Title: Cavia porcellus REPS1 Uncharacterized protein

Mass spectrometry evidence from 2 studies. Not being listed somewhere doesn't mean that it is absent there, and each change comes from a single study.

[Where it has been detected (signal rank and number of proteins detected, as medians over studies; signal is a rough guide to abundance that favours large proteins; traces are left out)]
- retina [no. 3200 of 6600 (1 study)]
- choroid [no. 3500 of 6700 (1 study)]
- sclera [no. 3700 of 6100 (1 study)]

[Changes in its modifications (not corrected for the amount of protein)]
- S708 phosphorylation (XP_003465702.1): aortic constriction plus isoproterenol heart failure vs sham control [left ventricle free wall of guinea pig hearts]: 1.4x higher (n=4)